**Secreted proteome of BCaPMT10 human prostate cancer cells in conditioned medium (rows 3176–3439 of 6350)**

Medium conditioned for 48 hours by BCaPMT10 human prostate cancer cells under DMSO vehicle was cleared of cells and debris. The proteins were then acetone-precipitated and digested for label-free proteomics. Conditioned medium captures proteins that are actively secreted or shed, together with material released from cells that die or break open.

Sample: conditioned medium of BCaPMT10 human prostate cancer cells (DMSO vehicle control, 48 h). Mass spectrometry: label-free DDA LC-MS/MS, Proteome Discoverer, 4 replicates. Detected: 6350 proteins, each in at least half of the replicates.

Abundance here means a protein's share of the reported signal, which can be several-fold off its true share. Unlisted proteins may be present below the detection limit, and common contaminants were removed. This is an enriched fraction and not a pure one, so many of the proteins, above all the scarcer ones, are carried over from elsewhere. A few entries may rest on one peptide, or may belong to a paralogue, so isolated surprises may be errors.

rank	symbol	protein name	amount (ppm)	found in	usual location
3176	DYNLRB2	Dynein light chain roadblock-type 2	12	4/4	cytoplasm and cytoskeleton
3177	WDR74	WD repeat-containing protein 74	12	4/4	nucleus and nucleolus
3178	PDS5A	Sister chromatid cohesion protein PDS5 homolog A	12	4/4	nucleus
3179	DIS3	Exosome complex exonuclease RRP44	12	4/4	cytoplasm and nucleus
3180	ZNF181	Zinc finger protein 181	12	4/4	nucleus
3181	GGA1	ADP-ribosylation factor-binding protein GGA1	12	4/4	Golgi and endosome membrane
3182	UQCR10	Cytochrome b-c1 complex subunit 9	12	4/4	mitochondrion
3183	EMC2	ER membrane protein complex subunit 2	12	4/4	endoplasmic reticulum
3184	USP47	Ubiquitin carboxyl-terminal hydrolase 47	12	4/4	cytoplasm
3185	RAPGEF1	Rap guanine nucleotide exchange factor 1	12	4/4	early endosome
3186	ABHD15	Protein ABHD15	12	4/4	secreted
3187	SEC16A	Protein transport protein Sec16A	12	4/4	endoplasmic reticulum and Golgi
3188	GSTM1	Glutathione S-transferase Mu 1	12	4/4	cytoplasm
3189	THOC6	THO complex subunit 6	12	4/4	nucleus
3190	PMF1	Polyamine-modulated factor 1	12	4/4	nucleus and chromosome
3191	TAX1BP3	Tax1-binding protein 3	12	4/4	cytoplasm and nucleus
3192	SPATC1L	Speriolin-like protein	12	4/4	cytoplasm
3193	GALNT1	Polypeptide N-acetylgalactosaminyltransferase 1	12	4/4	Golgi and secreted
3194	SKIC8	Superkiller complex protein 8	12	4/4	nucleus and cytoplasm
3195	RMDN3	Regulator of microtubule dynamics protein 3	12	4/4	mitochondrion and cytoplasm
3196	CEP97	Centrosomal protein of 97 kDa	12	4/4	cytoplasm and cytoskeleton
3197	NLRX1	NLR family member X1	12	4/4	mitochondrion
3198	NHP2	H/ACA ribonucleoprotein complex subunit 2	12	4/4	nucleus and nucleolus
3199	CSNK1A1L	Casein kinase I isoform alpha-like	12	4/4	cytoplasm
3200	CPE	Carboxypeptidase E	12	4/4	cytoplasmic vesicle and secretory vesicle
3201	CHMP3	Charged multivesicular body protein 3	12	4/4	cytoplasm and cytosol
3202	GOSR2	Golgi SNAP receptor complex member 2	12	4/4	Golgi and endoplasmic reticulum
3203	DDX54	ATP-dependent RNA helicase DDX54	12	4/4	nucleus and nucleolus
3204	JUN	Transcription factor Jun	12	4/4	nucleus
3205	ILKAP	Integrin-linked kinase-associated serine/threonine phosphatase 2C	12	4/4	cytoplasm
3206	ANG	Angiogenin	12	4/4	secreted and nucleus
3207	STUB1	E3 ubiquitin-protein ligase CHIP	12	4/4	cytoplasm and nucleus
3208	DDX41	Probable ATP-dependent RNA helicase DDX41	12	4/4	nucleus and cytoplasm
3209	USP24	Ubiquitin carboxyl-terminal hydrolase 24	12	4/4	
3210	GOLGA3	Golgin subfamily A member 3	12	4/4	cytoplasm and Golgi
3211	PWP2	Periodic tryptophan protein 2 homolog	12	4/4	nucleus and nucleolus
3212	SPC25	Kinetochore protein Spc25	12	4/4	nucleus and chromosome
3213	PTGES	Prostaglandin E synthase	12	4/4	membrane and cytoplasm
3214	CPSF7	Cleavage and polyadenylation specificity factor subunit 7	12	4/4	nucleus and cytoplasm
3215	USP39	Ubiquitin carboxyl-terminal hydrolase 39	12	4/4	nucleus
3216	NSRP1	Nuclear speckle splicing regulatory protein 1	12	4/4	nucleus
3217	NAGK	N-acetyl-D-glucosamine kinase	12	4/4	
3218	NAA35	N-alpha-acetyltransferase 35, NatC auxiliary subunit	12	4/4	cytoplasm
3219	SPCS1	Signal peptidase complex subunit 1	12	4/4	endoplasmic reticulum
3220	MLX	Max-like protein X	12	4/4	cytoplasm and nucleus
3221	UTP14C	U3 small nucleolar RNA-associated protein 14 homolog C	12	4/4	nucleus and nucleolus
3222	PCNX1	Pecanex-like protein 1	12	4/4	membrane
3223	DIABLO	Diablo IAP-binding mitochondrial protein	12	4/4	mitochondrion and cytoplasm
3224	IWS1	Protein IWS1 homolog	12	4/4	nucleus
3225	UBE3A	Ubiquitin-protein ligase E3A	12	4/4	cytoplasm and nucleus
3226	SAFB2	Scaffold attachment factor B2	12	4/4	cytoplasm and nucleus
3227	SAMD9	Sterile alpha motif domain-containing protein 9	12	4/4	cytoplasm
3228	TERF2IP	Telomeric repeat-binding factor 2-interacting protein 1	12	4/4	nucleus and cytoplasm
3229	GYG1	Glycogenin-1	12	4/4	cytoplasm and nucleus
3230	OVOS2	Ovostatin homolog 2	12	4/4	
3231	SIPA1L2	Signal-induced proliferation-associated 1-like protein 2	12	4/4	
3232	MVD	Diphosphomevalonate decarboxylase	12	4/4	cytoplasm
3233	SFXN4	Sideroflexin-4	12	4/4	mitochondrion
3234	PPP1R7	Protein phosphatase 1 regulatory subunit 7	12	4/4	nucleus
3235	ZYX	Zyxin	12	4/4	cytoplasm and cytoskeleton
3236	ATP9B	Probable phospholipid-transporting ATPase IIB	12	4/4	Golgi
3237	SDF2L1	Stromal cell-derived factor 2-like protein 1	12	4/4	endoplasmic reticulum
3238	PYCARD	Apoptosis-associated speck-like protein containing a CARD	12	4/4	cytoplasm and inflammasome
3239	ACAP2	Arf-GAP with coiled-coil, ANK repeat and PH domain-containing protein 2	12	4/4	cell membrane and endosome membrane
3240	LTBP1	Latent-transforming growth factor beta-binding protein 1	12	4/4	secreted and extracellular space
3241	PML	Protein PML	12	4/4	nucleus and nucleoplasm
3242	MTG1	Mitochondrial ribosome-associated GTPase 1	12	4/4	mitochondrion
3243	DERL1	Derlin-1	12	4/4	endoplasmic reticulum
3244	GSTM3	Glutathione S-transferase Mu 3	12	4/4	cytoplasm
3245	ZNF638	Zinc finger protein 638	12	4/4	nucleus
3246	PARP4	Protein mono-ADP-ribosyltransferase PARP4	12	4/4	cytoplasm and nucleus
3247	SYNE1	Nesprin-1	12	4/4	nucleus and cytoplasm
3248	ADARB2	Double-stranded RNA-specific editase B2	12	4/4	nucleus
3249	SCAMP1	Secretory carrier-associated membrane protein 1	12	4/4	Golgi and recycling endosome membrane
3250	ATG3	Ubiquitin-like-conjugating enzyme ATG3	12	4/4	cytoplasm
3251	GALNT4	Polypeptide N-acetylgalactosaminyltransferase 4	11	4/4	Golgi
3252	BAX	Apoptosis regulator BAX	11	4/4	mitochondrion and cytoplasm
3253	VPS13C	Intermembrane lipid transfer protein VPS13C	11	4/4	mitochondrion and lipid droplet
3254	NDUFA6	NADH dehydrogenase [ubiquinone] 1 alpha subcomplex subunit 6	11	4/4	mitochondrion
3255	NPTX2	Neuronal pentraxin-2	11	4/4	secreted
3256	STMN3	Stathmin-3	11	4/4	Golgi and cell projection
3257	C18orf21	UPF0711 protein C18orf21	11	4/4	
3258	BRD4	Bromodomain-containing protein 4	11	4/4	nucleus and chromosome
3259	LPCAT1	Lysophosphatidylcholine acyltransferase 1	11	4/4	endoplasmic reticulum and Golgi
3260	RPL36AL	Ribosomal protein eL42-like	11	4/4	cytoplasm
3261	ENDOD1	Endonuclease domain-containing 1 protein	11	4/4	secreted
3262	PUS1	Pseudouridylate synthase 1 homolog	11	4/4	mitochondrion and nucleus
3263	KNSTRN	Small kinetochore-associated protein	11	4/4	nucleus and chromosome
3264	OCLN	Occludin	11	4/4	cell membrane and cell junction
3265	AKR1C3	Aldo-keto reductase family 1 member C3	11	4/4	cytoplasm
3266	ZNRD2	Protein ZNRD2	11	4/4	cytoplasm
3267	AP2S1	AP-2 complex subunit sigma	11	4/4	cell membrane and membrane
3268	MRI1	Methylthioribose-1-phosphate isomerase	11	4/4	nucleus and cytoplasm
3269	USP15	Ubiquitin carboxyl-terminal hydrolase 15	11	4/4	cytoplasm and nucleus
3270	H2BK1	Histone H2B type 2-K1	11	4/4	chromosome and nucleus
3271	TIMM9	Mitochondrial import inner membrane translocase subunit Tim9	11	4/4	mitochondrion
3272	TIGD3	Tigger transposable element-derived protein 3	11	3/4	nucleus
3273	NEFM	Neurofilament medium polypeptide	11	4/4	cytoplasm and cytoskeleton
3274	DPM3	Dolichol-phosphate mannosyltransferase subunit 3	11	4/4	endoplasmic reticulum
3275	POGZ	Pogo transposable element with ZNF domain	11	4/4	nucleus and chromosome
3276	CCDC183	Coiled-coil domain-containing protein 183	11	4/4	
3277	GLRX5	Glutaredoxin-related protein 5, mitochondrial	11	4/4	mitochondrion
3278	VWA1	von Willebrand factor A domain-containing protein 1	11	4/4	secreted and extracellular space
3279	GTF2E1	General transcription factor IIE subunit 1	11	4/4	nucleus
3280	ANKLE2	Ankyrin repeat and LEM domain-containing protein 2	11	4/4	endoplasmic reticulum
3281	SCYL2	SCY1-like protein 2	11	4/4	cytoplasmic vesicle and clathrin-coated vesicle
3282	CMBL	Carboxymethylenebutenolidase homolog	11	4/4	cytoplasm and cytosol
3283	DDRGK1	DDRGK domain-containing protein 1	11	4/4	endoplasmic reticulum
3284	GADD45GIP1	Large ribosomal subunit protein mL64	11	4/4	mitochondrion and nucleus
3285	EXOSC6	Exosome complex component MTR3	11	4/4	cytoplasm and nucleus
3286	TMUB1	Transmembrane and ubiquitin-like domain-containing protein 1	11	4/4	membrane and postsynaptic cell membrane
3287	NECAP1	Adaptin ear-binding coat-associated protein 1	11	4/4	cytoplasmic vesicle and clathrin-coated vesicle membrane
3288	PDE7B	3',5'-cyclic-AMP phosphodiesterase 7B	11	4/4	
3289	CD2BP2	CD2 antigen cytoplasmic tail-binding protein 2	11	4/4	cytoplasm and nucleus
3290	DPEP1	Dipeptidase 1	11	4/4	apical cell membrane and cell projection
3291	TSPAN13	Tetraspanin-13	11	4/4	membrane
3292	ATXN10	Ataxin-10	11	4/4	cytoplasm and perinuclear region
3293	CDH12	Cadherin-12	11	4/4	cell membrane
3294	MAN2B1	Lysosomal alpha-mannosidase	11	4/4	lysosome
3295	FCGR1BP	Putative high affinity immunoglobulin gamma Fc receptor IB	11	4/4	cell membrane
3296	CRTAP	Cartilage-associated protein	11	4/4	secreted and extracellular space
3297	AKAP13	A-kinase anchor protein 13	11	4/4	cytoplasm and cytosol
3298	NELFCD	Negative elongation factor C/D	11	4/4	nucleus
3299	HDAC2	Histone deacetylase 2	11	4/4	nucleus and cytoplasm
3300	CCDC73	Coiled-coil domain-containing protein 73	11	4/4	
3301	FMO5	Flavin-containing monooxygenase 5	11	4/4	microsome membrane and endoplasmic reticulum
3302	CLPX	ATP-dependent clpX-like chaperone, mitochondrial	11	4/4	mitochondrion
3303	SUN2	SUN domain-containing protein 2	11	4/4	nucleus and endosome membrane
3304	SELENBP1	Methanethiol oxidase	11	4/4	nucleus and cytoplasm
3305	POLD2	DNA polymerase delta subunit 2	11	4/4	nucleus
3306	PKHD1L1	Fibrocystin-L	11	4/4	membrane and cell projection
3307	CHD1	Chromodomain-helicase-DNA-binding protein 1	11	4/4	nucleus and cytoplasm
3308	PAPSS1	Bifunctional 3'-phosphoadenosine 5'-phosphosulfate synthase 1	11	4/4	
3309	GRHL2	Grainyhead-like protein 2 homolog	11	4/4	nucleus and membrane
3310	ANAPC7	Anaphase-promoting complex subunit 7	11	4/4	cytoplasm and cytoskeleton
3311	NDUFS8	NADH dehydrogenase [ubiquinone] iron-sulfur protein 8, mitochondrial	11	4/4	mitochondrion
3312	MICAL3	[F-actin]-monooxygenase MICAL3	11	4/4	cytoplasm and cell cortex
3313	MT-ATP8	ATP synthase F(0) complex subunit 8	11	4/4	mitochondrion
3314	SEMA3F	Semaphorin-3F	11	4/4	secreted
3315	WNK4	Serine/threonine-protein kinase WNK4	11	4/4	cell junction and tight junction
3316	MRRF	Ribosome-recycling factor, mitochondrial	11	4/4	mitochondrion
3317	RPL26L1	Ribosomal protein uL24-like	11	4/4	
3318	GPR155	Lysosomal cholesterol signaling protein	11	4/4	lysosome
3319	DRG2	Developmentally-regulated GTP-binding protein 2	11	4/4	nucleus and cytoplasm
3320	UBFD1	Ubiquitin domain-containing protein UBFD1	11	4/4	
3321	GNAZ	Guanine nucleotide-binding protein G(z) subunit alpha	11	4/4	membrane
3322	NCBP2	Nuclear cap-binding protein subunit 2	11	4/4	nucleus and cytoplasm
3323	PRPF38A	Pre-mRNA-splicing factor 38A	11	4/4	nucleus
3324	ACBD3	Golgi resident protein GCP60	11	4/4	Golgi and mitochondrion
3325	POLR1B	DNA-directed RNA polymerase I subunit RPA2	11	4/4	nucleus and nucleolus
3326	SRGAP2	SLIT-ROBO Rho GTPase-activating protein 2	11	4/4	cell membrane and cell projection
3327	FBN1	Fibrillin-1	11	4/4	secreted and extracellular space
3328	UBQLN1	Ubiquilin-1	11	4/4	cytoplasm and nucleus
3329	PPP1R2	Protein phosphatase inhibitor 2	11	4/4	
3330	TARS2	Threonine--tRNA ligase, mitochondrial	11	4/4	mitochondrion
3331	SEMA4D	Semaphorin-4D	11	4/4	cell membrane
3332	SARG	Specifically androgen-regulated gene protein	11	4/4	cytoplasm
3333	WASH4P	Putative WAS protein family homolog 4	11	4/4	early endosome membrane and recycling endosome membrane
3334	PAAF1	Proteasomal ATPase-associated factor 1	11	4/4	
3335	EPHB6	Ephrin type-B receptor 6	11	4/4	membrane and secreted
3336	LPCAT3	Lysophospholipid acyltransferase 5	11	4/4	endoplasmic reticulum
3337	MCMBP	Mini-chromosome maintenance complex-binding protein	11	4/4	nucleus
3338	MYH13	Myosin-13	11	4/4	cytoplasm and myofibril
3339	ARFIP2	Arfaptin-2	11	4/4	Golgi
3340	STK26	Serine/threonine-protein kinase 26	11	3/4	cytoplasm and Golgi
3341	PALS2	Protein PALS2	11	4/4	membrane
3342	EMC4	ER membrane protein complex subunit 4	11	4/4	endoplasmic reticulum
3343	SEMA3G	Semaphorin-3G	11	4/4	secreted
3344	BUD13	BUD13 homolog	11	4/4	nucleus
3345	METRNL	Meteorin-like protein	11	4/4	secreted
3346	EIF1AD	Probable RNA-binding protein EIF1AD	11	4/4	nucleus
3347	ANGPTL4	Angiopoietin-related protein 4	11	4/4	secreted and extracellular space
3348	PSD3	PH and SEC7 domain-containing protein 3	11	4/4	cell membrane and cell projection
3349	SNAP91	Clathrin coat assembly protein AP180	11	4/4	cell membrane and membrane
3350	RRP15	RRP15-like protein	11	4/4	
3351	TTYH3	Protein tweety homolog 3	11	4/4	cell membrane
3352	MAP3K10	Mitogen-activated protein kinase kinase kinase 10	11	4/4	
3353	ZFC3H1	Zinc finger C3H1 domain-containing protein	11	4/4	nucleus
3354	TSPO	Translocator protein	11	4/4	mitochondrion
3355	XPOT	Exportin-T	11	4/4	nucleus and cytoplasm
3356	FMNL2	Formin-like protein 2	11	4/4	cytoplasm
3357	CHERP	Calcium homeostasis endoplasmic reticulum protein	11	4/4	cytoplasm and perinuclear region
3358	VMA21	Vacuolar ATPase assembly integral membrane protein VMA21	11	4/4	endoplasmic reticulum and cytoplasmic vesicle
3359	COG1	Conserved oligomeric Golgi complex subunit 1	11	4/4	Golgi
3360	ALDH3A1	Aldehyde dehydrogenase, dimeric NADP-preferring	11	4/4	cytoplasm
3361	EML6	Echinoderm microtubule-associated protein-like 6	11	4/4	cytoplasm and cytoskeleton
3362	RUSF1	RUS family member 1	11	4/4	membrane
3363	CAMK2G	Calcium/calmodulin-dependent protein kinase type II subunit gamma	11	4/4	sarcoplasmic reticulum membrane
3364	NTMT1	N-terminal Xaa-Pro-Lys N-methyltransferase 1	11	4/4	nucleus
3365	SSU72	RNA polymerase II subunit A C-terminal domain phosphatase SSU72	11	4/4	nucleus and cytoplasm
3366	NBN	Nibrin	11	4/4	nucleus and chromosome
3367	TNIK	TRAF2 and NCK-interacting protein kinase	11	4/4	nucleus and cytoplasm
3368	TNRC18	Trinucleotide repeat-containing gene 18 protein	11	4/4	
3369	SENP7	Sentrin-specific protease 7	11	4/4	cytoplasm
3370	CHAMP1	Chromosome alignment-maintaining phosphoprotein 1	11	4/4	nucleus and chromosome
3371	SCART1	Scavenger receptor cysteine-rich domain-containing protein SCART1	11	4/4	membrane
3372	THOC7	THO complex subunit 7	11	4/4	cytoplasm and nucleus
3373	AK3	GTP:AMP phosphotransferase AK3, mitochondrial	11	4/4	mitochondrion
3374	NEO1	Neogenin	11	4/4	cell membrane
3375	MGAT2	Alpha-1,6-mannosyl-glycoprotein 2-beta-N-acetylglucosaminyltransferase	11	4/4	Golgi
3376	NRXN1	Neurexin-1-beta	10	4/4	presynaptic cell membrane
3377	NCAPD3	Condensin-2 complex subunit D3	10	4/4	nucleus
3378	AK9	Adenylate kinase 9	10	4/4	cytoplasm and nucleus
3379	PLCB1	1-phosphatidylinositol 4,5-bisphosphate phosphodiesterase beta-1	10	4/4	nucleus and cytoplasm
3380	ARHGEF7	Rho guanine nucleotide exchange factor 7	10	4/4	cell junction and focal adhesion
3381	EMC10	ER membrane protein complex subunit 10	10	4/4	endoplasmic reticulum and secreted
3382	RHOT2	Mitochondrial Rho GTPase 2	10	4/4	mitochondrion
3383	VAMP7	Vesicle-associated membrane protein 7	10	4/4	cytoplasmic vesicle and secretory vesicle membrane
3384	FEM1A	Protein fem-1 homolog A	10	4/4	mitochondrion and cytoplasm
3385	LSS	Lanosterol synthase	10	4/4	endoplasmic reticulum
3386	UGGT2	UDP-glucose:glycoprotein glucosyltransferase 2	10	4/4	endoplasmic reticulum
3387	TACO1	Translational activator of cytochrome c oxidase 1	10	4/4	mitochondrion
3388	ABI1	Abl interactor 1	10	4/4	cytoplasm and nucleus
3389	KIF14	Kinesin-like protein KIF14	10	4/4	nucleus and cytoplasm
3390	EBF2	Transcription factor COE2	10	4/4	nucleus
3391	FAM25G	Protein FAM25G	10	4/4	
3392	POGLUT1	Protein O-glucosyltransferase 1	10	4/4	endoplasmic reticulum
3393	PROSER3	Proline and serine-rich protein 3	10	4/4	cytoplasm and cytoskeleton
3394	TAOK1	Serine/threonine-protein kinase TAO1	10	4/4	cytoplasm
3395	DDX20	Probable ATP-dependent RNA helicase DDX20	10	4/4	cytoplasm and nucleus
3396	ECI2	Enoyl-CoA delta isomerase 2	10	4/4	mitochondrion and peroxisome
3397	ATP6V1E2	V-type proton ATPase subunit E 2	10	4/4	
3398	GFM2	Ribosome-releasing factor 2, mitochondrial	10	3/4	mitochondrion
3399	MRPS17	Small ribosomal subunit protein uS17m	10	4/4	mitochondrion
3400	AHDC1	Transcription factor Gibbin	10	4/4	nucleus and chromosome
3401	PLEKHG1	Pleckstrin homology domain-containing family G member 1	10	4/4	
3402	OR6N2	Olfactory receptor 6N2	10	4/4	cell membrane
3403	MRPL9	Large ribosomal subunit protein bL9m	10	4/4	mitochondrion
3404	TMEM109	Voltage-gated monoatomic cation channel TMEM109	10	4/4	nucleus and endoplasmic reticulum
3405	FTL	Ferritin light chain	10	4/4	cytoplasmic vesicle and autophagosome
3406	TBRG4	FAST kinase domain-containing protein 4	10	4/4	mitochondrion
3407	NUMB	Protein numb homolog	10	4/4	cell membrane and endosome membrane
3408	NFS1	Cysteine desulfurase	10	4/4	mitochondrion and cytoplasm
3409	CFAP184	Cilia- and flagella-associated protein 184	10	4/4	cell projection and cilium
3410	NUDT5	ADP-sugar pyrophosphatase	10	4/4	nucleus
3411	PAIP2	Polyadenylate-binding protein-interacting protein 2	10	4/4	cytoplasm
3412	EHBP1	EH domain-binding protein 1	10	4/4	cytoplasm and membrane
3413	EMC8	ER membrane protein complex subunit 8	10	4/4	endoplasmic reticulum
3414	CWF19L1	CWF19-like protein 1	10	4/4	
3415	SEC14L4	SEC14-like protein 4	10	4/4	
3416	BIN1	Myc box-dependent-interacting protein 1	10	4/4	nucleus and cytoplasm
3417	PIK3R6	Phosphoinositide 3-kinase regulatory subunit 6	10	4/4	cytoplasm and cell membrane
3418	POLR1F	DNA-directed RNA polymerase I subunit RPA43	10	4/4	nucleus and nucleolus
3419	MTUS2	Microtubule-associated tumor suppressor candidate 2	10	4/4	cytoplasm and cytoskeleton
3420	RAB4A	Ras-related protein Rab-4A	10	4/4	membrane and cytoplasm
3421	ZWINT	Outer kinetochore KNL1 complex subunit ZWINT	10	4/4	nucleus and chromosome
3422	CDC40	Pre-mRNA-processing factor 17	10	4/4	nucleus
3423	INTS13	Integrator complex subunit 13	10	4/4	nucleus and cytoplasm
3424	ARFGAP1	ADP-ribosylation factor GTPase-activating protein 1	10	4/4	cytoplasm and Golgi
3425	CHMP5	Charged multivesicular body protein 5	10	4/4	cytoplasm and cytosol
3426	AHSA2P	Putative activator of 90 kDa heat shock protein ATPase homolog 2	10	4/4	
3427	DROSHA	Ribonuclease 3	10	4/4	nucleus and nucleolus
3428	AMT	Aminomethyltransferase, mitochondrial	9.9	4/4	mitochondrion
3429	IMP4	U3 small nucleolar ribonucleoprotein protein IMP4	9.9	4/4	nucleus and nucleolus
3430	RAB38	Ras-related protein Rab-38	9.9	4/4	cell membrane and melanosome
3431	SOX11	Transcription factor SOX-11	9.9	4/4	nucleus
3432	CDC6	Cell division control protein 6 homolog	9.9	4/4	nucleus and cytoplasm
3433	ZFP42	Zinc finger protein 42 homolog	9.9	4/4	nucleus
3434	C11orf68	UPF0696 protein C11orf68	9.9	4/4	
3435	MMUT	Methylmalonyl-CoA mutase, mitochondrial	9.9	4/4	mitochondrion and cytoplasm
3436	C1GALT1C1	C1GALT1-specific chaperone 1	9.9	4/4	membrane
3437	APOL4	Apolipoprotein L4	9.9	4/4	secreted
3438	PCDH17	Protocadherin-17	9.9	4/4	cell membrane
3439	PLEK2	Pleckstrin-2	9.9	4/4	cell projection and lamellipodium membrane